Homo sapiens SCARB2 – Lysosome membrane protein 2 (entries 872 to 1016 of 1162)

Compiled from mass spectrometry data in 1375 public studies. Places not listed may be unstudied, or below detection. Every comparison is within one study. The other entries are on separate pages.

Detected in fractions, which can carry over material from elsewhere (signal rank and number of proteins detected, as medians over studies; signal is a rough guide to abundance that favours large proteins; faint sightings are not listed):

  MDA-MB-231 cells, membranes | rank 980 of 4300 (1 study)
  fetal cortex cerebroids, cellular CHAPS-soluble fraction | rank 780 of 2700 (1 study)
  amniotic fluid, extracellular vesicles | rank 960 of 4100 (2 studies, 940 to 990)
  HEK293 cells, nucleoplasm | rank 990 of 4000 (1 study)
  PC-3 cells, membranes | rank 1100 of 4600 (1 study)
  HEK293F cells, microsomes | rank 950 of 3500 (1 study)
  white matter, extracellular vesicles | rank 970 of 3500 (1 study)
  angular gyrus, Sarkosyl-soluble fraction | rank 1100 of 4000 (1 study)
  angular gyrus, sarkosyl-insoluble fraction | rank 1500 of 7500 (1 study)
  HEK293F cells, cytoplasm | rank 1400 of 5700 (1 study)
  cerebral cortex, synaptoneurosomes | rank 1300 of 5400 (1 study)
  LS1034 cells, culture medium | rank 1500 of 5700 (1 study)
  iPSC-derived cardiac fibroblast matrix, decellularized extracellular matrix | rank 1500 of 5700 (1 study)

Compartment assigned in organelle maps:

  lysosome | U2OS cells, Flp-In 293 cells, HFFF2 cells, HEK293 cells, iNeurons, CFBE41o- cells, A549 cells

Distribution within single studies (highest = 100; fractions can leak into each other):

  central nervous system cancer cell lines 100, skin cancer cell lines 73, biliary tract cancer cell lines 70, pleura cancer cell lines 67, down to haematopoietic and lymphoid cancer cell lines 16
  BT-549 cells 100, HCC1569 cells 78, HCC70 cells 47, LCC2 cells 45, down to HCC1187 cells 34
  BT-549 cells 100, SUM185PE cells 87, MDA-MB-453 cells 75, HCC2157 cells 67, down to HCC1599 cells 47
  cortical neurons 100, neural progenitor cells 10, induced pluripotent stem cells 4
  hepatic stellate cells 100, hepatocytes 54, Kupffer cells 53, liver sinusoidal endothelial cells 24
  foreskin fibroblasts 100, embryoid bodies 23, induced pluripotent stem cells 15
  HT-29 cells 100, RKO cells 88, induced pluripotent stem cells 56
  foreskin fibroblasts 100, embryoid bodies 37, embryonic stem cells 22
  foreskin fibroblasts 100, embryoid bodies 23, embryonic stem cells 18
  TOM-1 cells cell surface 100, SUP-B15 cells cell surface 89, BV-173 cells cell surface 62, RS4;11 cells cell surface 54, down to KOPN-8 cells cell surface 18
  dermis 100, stratum corneum 45, epidermis 22, subcutis 17
  EOL-1 cells 100, THP-1 cells 95, Mono-Mac-6 cells 67, MM6 cells 64, down to SD-1 cells 12
  SK-MEL-3 cells 100, G-361 cells 86, RPMI-7951 cells 44, SK-MEL-1 cells 43, down to A375 cells 22
  COG-LL-355h cells 100, COG-LL-394h cells 72, COG-LL-402h cells 57, TMD5 cells 56, down to MOLT-17 cells 13
  TT cells 100, COR-L24 cells 61, SU.86.86 cells 42, KYSE-270 cells 8
  foreskin fibroblasts 100, 2102Ep cells 40, embryonic stem cells 9
  Caco-2 cells membranes 100, PNT2 cells membranes 28, SK-BR-3 cells membranes 16
  CAL-33 cells 100, SK-N-AS cells 97, HEK293T cells 35, Jurkat cells 11
  RPE1 cells 100, U2OS cells 66, HEK293T cells 25, HCT116 cells 23
  SNU-387 cells 100, Huh7 cells 79, PLC/PRF/5 cells 62, PH5CH hepatocytes 50, down to HepG2 cells 19
  SK-MEL-2 cells 100, BLM cells 75, LPS141 cells 67, MCF7 cells 46, down to K562 cells 12
  AsPC-1 cells 100, HPAC cells 81, SW1990 cells 37, PANC-1 cells 22, down to Panc 10.05 cells 9
  LNCaP cells 100, HepG2 cells 47, GAMG cells 46, U2OS cells 40, down to K562 cells 5
  SNU-387 cells 100, Huh7 cells 80, PH5CH-LTm cells 71, PLC/PRF/5 cells 63, down to HepG2 cells 20
  KURAMOCHI cells 100, CaOV3 cells 97, OVSAHO cells 59, A2780 cells 54, down to ES-2 cells 21
  gastric tumor tissue 100, gastric tumor stroma 60, gastric tumor tissue immune cells 33
  BT-549 cells 100, MCF10A cells 46, MDA-MB-231 cells 19
  fractions of HEK293T cells: REEP5-positive ER membrane vesicles 100, microsomes 85, whole 45

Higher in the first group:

  6 Gy irradiation (48 h) vs untreated, in PBRM1 knockout cells [human 1BR3-hTERT immortalized fibroblasts]: 1.5x (n=2)
  gefitinib (48 h) vs untreated, both with control siRNA [human A431 epidermoid carcinoma cells]: 1.4x (n=3)
  gefitinib (48 h) vs untreated, both with BCL6 siRNA [human A431 epidermoid carcinoma cells]: 1.3x (n=3)
  actinomycin D + nutlin-3a vs untreated [human A549 lung carcinoma cells (lysate)]: 2.6x (n=3)
  doxycycline-induced EWSR1-FLI1 knockdown vs untreated [human A673 Ewing sarcoma cells with doxycycline-inducible EWSR1-FLI1 shRNA]: 1.5x (n=3)
  term vs second trimester gestation [extracellular vesicles isolated from human amniotic fluid]: 4.1x (n=6)
  osteogenic induction for 14 days vs growth medium (day 0), mock control cells [human ASC/TERT1 adipose-derived mesenchymal stem cells carrying an empty vector]: 2x (n=3)
  adipogenic differentiation (14 days) vs undifferentiated [human bone marrow-derived mesenchymal stromal cells expanded in culture]: 2.3x (n=5)
  100 µM paraquat (24 h) vs untreated [primary human brain microvascular endothelial cells expanded in culture]: 1.8x (n=3)
  BT-549 triple-negative breast cancer cells vs non-tumorigenic MCF-10A cells [human BT-549 breast cancer cells vs human MCF-10A breast epithelial cells]: 2.2x (n=9)
  hESC-macrophage engraftment vs no macrophages, day 14 [engineered cardiac microtissues from human embryonic stem cell-derived cardiomyocytes and fibroblasts]: 1.5x (n=9)
  tazemetostat vs DMSO, wild-type HIV-1 infection [human CD4+ T cells infected in vitro with wild-type HIV-1]: 2.1x (n=6)
  100 U interferon-beta vs vehicle at time point 7 [primary human CD4 T cells]: 2.4x (n=4)
  1000 U interferon-beta vs vehicle at time point 7 [primary human CD4 T cells]: 2.7x (n=4)
  day 25 vs day 0 of differentiation [human cerebral organoids derived from stem cells]: 1.4x (n=4)
  day 43 vs day 0 of differentiation [human cerebral organoids derived from stem cells]: 1.4x (n=4)
  day 70 vs day 0 of differentiation [human cerebral organoids derived from stem cells]: 1.8x (n=4)
  day 120 vs day 0 of differentiation [human cerebral organoids derived from stem cells]: 1.8x (n=4)
  differentiated cells vs stem cells [differentiated epithelial cells of human colon organoids grown in vitro vs stem cells of human colon organoids grown in vitro]: 1.6x (n=3)
  1% O2 vs 20% O2 for 7 days [primary human coronary artery endothelial cells cultured for 7 days]: 2x (n=5)
  neurons vs neural progenitor cells [cortical neurons differentiated from human induced pluripotent stem cells vs neural progenitor cells differentiated from human induced pluripotent stem cells]: 7.1x (n=6)
  cortical organoids (IDMA medium) vs undifferentiated iPSCs [10-week cortical organoids differentiated from human induced pluripotent stem cells vs human induced pluripotent stem cells (UCLiOO017-A-1 line)]: 15x (n=3)
  cortical organoids (BrainPhys medium) vs undifferentiated iPSCs [10-week cortical organoids differentiated from human induced pluripotent stem cells vs human induced pluripotent stem cells (UCLiOO017-A-1 line)]: 13x (n=3)
  STM METTL3 inhibitor vs DMSO [cultured human cells]: 1.5x (n=4)
  conversion into adipocyte-like cells vs non-converted fibroblasts [normal human dermal fibroblasts cultured in vitro]: 2.4x (n=6)
  14 days of differentiation (PBS) vs undifferentiated [human neural stem cells differentiated in culture for 14 days vs human neural stem cells in culture]: 2.3x (n=3)
  30 days of differentiation vs undifferentiated stem cells [human neocortex-derived neuroepithelial stem cell cultures]: 2.1x (n=3)
  60 days of differentiation vs undifferentiated stem cells [human neocortex-derived neuroepithelial stem cell cultures]: 3.3x (n=3)
  90 days of differentiation vs undifferentiated stem cells [human neocortex-derived neuroepithelial stem cell cultures]: 3.8x (n=3)
  120 days of differentiation vs undifferentiated stem cells [human neocortex-derived neuroepithelial stem cell cultures]: 3x (n=2)
  embryoid bodies vs iPSCs [embryoid bodies differentiated from human hi12 iPSCs vs human hi12 induced pluripotent stem cells]: 1.5x (n=3)
  embryoid body differentiation vs undifferentiated stem cells [embryoid bodies differentiated from human H9 embryonic stem cells vs human H9 embryonic stem cells]: 1.6x (n=3)
  doxycycline-induced EWSR1-FLI1 knockdown vs untreated [human EW-7 Ewing sarcoma cells with doxycycline-inducible EWSR1-FLI1 shRNA]: 1.7x (n=3)
  HSV-1 infection 36 h vs 0 h [human gingival fibroblasts cultured in vitro]: 1.6x (n=3)
  HSV-1 infection 48 h vs 0 h [human gingival fibroblasts cultured in vitro]: 1.8x (n=3)
  HSV-1 infection 72 h vs 0 h [human gingival fibroblasts cultured in vitro]: 1.9x (n=3)
  5 µM FRB44 vs untreated [patient-derived GNS166 glioma stem cells cultured as adherent neural stem cell cultures]: 2.2x (n=4)
  YRDC knockdown vs control knockdown, both in high threonine medium [human GSC456 glioblastoma stem cells]: 1.6x (n=4)
  gefitinib-resistant HCC827/GR vs parental HCC827 [human HCC827 lung adenocarcinoma cells]: 2.3x (n=3)
  CSC-enriched spheroids in serum-free 3D culture vs adherent parental cells in serum-containing medium [human HCT116 colorectal cancer cells]: 1.9x (n=3)
  COX6B1 knockout vs wild type [human HEK293 cells]: 1.9x (n=3)
  ATP5F1B knockout vs wild type [human HEK293 cells]: 2.2x (n=3)
  hypoxia (1% O2, 1 week) vs normoxia (21% O2) [human HEK293 wild-type cells]: 1.8x (n=3)
  chronic heat stress 39 °C for 4 days vs 37 °C, wild type [human HEK293T cells]: 1.5x (n=3)
  chronic heat stress 39 °C for 4 days vs 37 °C, Hsp90α knockout [human HEK293T cells]: 1.9x (n=3)
  chronic heat stress 39 °C for 4 days vs 37 °C, Hsp90β knockout [human HEK293T cells]: 1.7x (n=3)
  TSPAN3 overexpression vs CD63 overexpression [extracellular vesicles from human HEK-293T cells]: 3.1x (n=3)
  day 12 of hepatogenic differentiation vs day 0 undifferentiated [human induced pluripotent stem cells undergoing hepatogenic differentiation]: 6.1x (n=4)
  day 12 of HC3X differentiation vs day 0 undifferentiated [human induced pluripotent stem cells undergoing hepatogenic differentiation]: 10x (n=4)
  day 20 of HC3X differentiation vs day 0 undifferentiated [human induced pluripotent stem cells undergoing hepatogenic differentiation]: 13x (n=4)
  vaccinia virus infection (18 h) vs mock [human HFFF-TERT fibroblasts, cell-surface glycoprotein enrichment]: 2.2x (n=2)
  RSL3 vs vehicle (DMSO) [human HT-1080 fibrosarcoma cells]: 1.6x (n=3)
  PHD2 and GSTP1 double knockout vs control [human HT29 colorectal cancer cells]: 3.5x (n=3)
  ionizing radiation-induced senescence vs proliferating cells [human hTERT RPE-1 retinal pigment epithelial cells]: 1.6x (n=4)
  replicative senescent vs proliferative, both ATP-supplemented [NP-40-insoluble fraction of human IMR90 lung fibroblasts]: 1.6x (n=4)
  induced hepatocytes vs iPSCs, both control [induced hepatocytes differentiated from human iPSCs in culture vs human induced pluripotent stem cells]: 5.7x (n=5)
  Ngn2-induced neurons (18 days) vs hiPSCs [human hiPSC-derived Ngn2-induced neurons vs human hiPSCs]: 6.2x (n=2)
  differentiation time point 10 vs time point 1 [human iPSC-derived NGN2-induced glutamatergic neurons]: 4.8x (n=2)
  day 1 vs day 0 of neuronal differentiation [H9 human embryonic stem cells differentiating into induced neurons by NGN2 induction]: 1.3x (n=2)
  day 2 vs day 0 of neuronal differentiation [H9 human embryonic stem cells differentiating into induced neurons by NGN2 induction]: 2.6x (n=2)
  day 4 vs day 0 of neuronal differentiation [H9 human embryonic stem cells differentiating into induced neurons by NGN2 induction]: 3.3x (n=2)
  day 6 vs day 0 of neuronal differentiation [H9 human embryonic stem cells differentiating into induced neurons by NGN2 induction]: 4x (n=2); this study has 4 more such comparisons
  9 days of differentiation vs undifferentiated iPSCs [human iPSC-derived NGN2-induced glial-free excitatory neurons (igNeurons) differentiated from iPSCs]: 11x (n=3)
  day 40 neurons vs undifferentiated iPSCs [human iPSC-derived NGN2-induced glial-free excitatory neurons (igNeurons) differentiated from iPSCs]: 7.2x (n=3)
  day 7 of neuronal induction vs undifferentiated iPSCs [human iPSC-derived cells carrying doxycycline-inducible NGN2, cultured feeder-free]: 16x (n=3)
  day 14 of neuronal induction vs undifferentiated iPSCs [human iPSC-derived cells carrying doxycycline-inducible NGN2, cultured feeder-free]: 15x (n=3)
  day 60 vs day 5 of maturation, wild type [human iPSC-derived cardiomyocytes]: 3.3x (n=3)
  day 60 vs day 5 of maturation, cTnC D65A mutant [human iPSC-derived cardiomyocytes]: 5x (n=3)
  iPSC-derived endothelial cells (day 21) vs undifferentiated iPSCs [human iPSC-derived endothelial cells vs human induced pluripotent stem cells]: 3.7x (n=3)
  day 17 of differentiation vs day 0 [human induced pluripotent stem cells differentiated into keratinocytes in culture]: 4.1x (n=5)
  day 3 of neuronal differentiation vs undifferentiated iPSCs [human KOLF2.1J iPSCs differentiated into neurons in culture]: 1.9x (n=5)
  day 7 of neuronal differentiation vs undifferentiated iPSCs [human KOLF2.1J iPSCs differentiated into neurons in culture]: 3.2x (n=5)
  day 10 of neuronal differentiation vs undifferentiated iPSCs [human KOLF2.1J iPSCs differentiated into neurons in culture]: 1.8x (n=5)
  day 14 of neuronal differentiation vs undifferentiated iPSCs [human KOLF2.1J iPSCs differentiated into neurons in culture]: 2.2x (n=5); this study has 2 more such comparisons
  day 3 vs day 0 of doxycycline-induced NGN3 differentiation [human NGN3-inducible iPSC-derived neurons (NGN3m line) differentiated in culture]: 2.4x (n=3)
  day 5 vs day 0 of doxycycline-induced NGN3 differentiation [human NGN3-inducible iPSC-derived neurons (NGN3m line) differentiated in culture]: 4.9x (n=3)
  day 5 vs day 3 of doxycycline-induced NGN3 differentiation [human NGN3-inducible iPSC-derived neurons (NGN3m line) differentiated in culture]: 2x (n=3)
  day 7 of differentiation vs day 0 iPSCs [human Ff-I01 iPSCs differentiated into hepatocyte-like cells in 2D culture]: 2.3x (n=3)
  day 9 of differentiation vs day 0 iPSCs [human Ff-I01 iPSCs differentiated into hepatocyte-like cells in 2D culture]: 3.8x (n=3)
  day 11 of differentiation vs day 0 iPSCs [human Ff-I01 iPSCs differentiated into hepatocyte-like cells in 2D culture]: 5.5x (n=3)
  day 13 of differentiation vs day 0 iPSCs [human Ff-I01 iPSCs differentiated into hepatocyte-like cells in 2D culture]: 8.1x (n=3); this study has 2 more such comparisons
  apical-out suspension culture vs Matrigel culture, both in differentiation medium for 6 days [human jejunal enteroids derived from adult stem cells]: 2.2x (n=4)
  MYLIP knockdown vs non-targeting control [lysosomes isolated by Lyso-IP from human K562 CRISPRi cells (total lysosomal extract)]: 1.7x (n=3)
  LIN28A overexpression vs empty vector [human K562 cells stably transduced with a lentiviral vector]: 1.4x (n=3)
  chromophobe renal cell carcinoma tumour vs adjacent healthy kidney tissue [adjacent non-tumour kidney tissue from patients with chromophobe renal cell carcinoma]: 3.3x (n=10)
  differentiation day 4 (96 h) vs proliferating myoblasts (day -1) [immortalized human KM155C25 skeletal muscle satellite cells]: 1.3x (n=3)
  RUNX1 depletion vs control [RNA-crosslinked protein interphase (OOPS) from human KU812 cells]: 1.9x (n=3)
  severe alcohol-related hepatitis vs healthy liver [RIPA-soluble protein fraction of human liver tissue]: 1.9x (n=11)
  severe alcohol-related hepatitis vs alcohol-related cirrhosis [RIPA-soluble protein fraction of human liver tissue]: 1.8x (n=12)
  apalutamide-resistant vs parental [human LNCaP prostate cancer cells grown in 2D culture]: 2.8x (n=3)
  apalutamide-resistant vs parental [human LNCaP prostate cancer cells grown as 3D organoids in matrix]: 1.7x (n=4)
  LNCaP prostate cancer cells vs benign RWPE-1 cells, both in MEM [human LNCaP prostate cancer cells vs human RWPE-1 benign prostate epithelial cells]: 1.5x (n=3)
  10 nM R1881 vs ethanol vehicle [human LNCaP cells grown in charcoal-stripped serum medium]: 1.5x (n=3)
  day 15 of differentiation vs day 0, wild type [human LUHMES cells differentiated towards neurons in culture]: 3.7x (n=3)
  CL1-5 cell line vs CL1-0 cell line [membrane proteins from human lung adenocarcinoma cell lines]: 1.8x (n=3)
  M1 macrophages vs monocytes [monocyte-derived myeloid cells from healthy human blood donors vs monocytes from healthy human blood donors]: 16x (n=3)
  M2 macrophages vs monocytes [monocyte-derived myeloid cells from healthy human blood donors vs monocytes from healthy human blood donors]: 9.9x (n=3)
  TGF-β1 (10 days) vs untreated [human MCF10A cells]: 1.7x (n=2)
  co-culture with neural progenitor cells vs spheroids alone [human MCF-7 breast cancer cells FACS-sorted from 3D spheroids]: 1.4x (n=4)
  STARD7 shRNA knockdown vs control shRNA [human MCF7 breast cancer cells]: 2.2x (n=3)
  palbociclib (7 days) vs DMSO, in serum-containing medium [human MDA-MB-231 breast cancer cells]: 2.5x (n=2)
  palbociclib (7 days) vs DMSO, serum-free medium for the last 24 h [human MDA-MB-231 breast cancer cells]: 2.3x (n=3)
  formalin-fixed paraffin-embedded vs fresh frozen preservation [WHO grade I meningioma tumour tissue from patients]: 1.5x (n=8)